Caenorhabditis elegans col-63 (COLlagen)

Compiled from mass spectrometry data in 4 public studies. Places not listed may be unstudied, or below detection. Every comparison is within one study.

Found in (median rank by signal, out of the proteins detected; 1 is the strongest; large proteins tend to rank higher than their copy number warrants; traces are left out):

- young adult: #3100 of 5200 (2 studies, 3000 to 3200)

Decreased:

- insoluble protein aggregates from Caenorhabditis elegans | day 6 vs day 0, wild type | 2.4-fold (n=3)
- whole adult Caenorhabditis elegans worms fed E. coli HT115 | adult day 12 vs adult day 2, both control RNAi | 3.6-fold (n=5)
- 1-day-old adult Caenorhabditis elegans wild-type worms | cisplatin (300 ug/ml, 6 h) vs untreated | 2.4-fold (n=4)
- 1-day-old adult Caenorhabditis elegans sek-1 mutant worms | cisplatin (300 ug/ml, 6 h) vs untreated, in sek-1 mutants | 3.6-fold (n=4)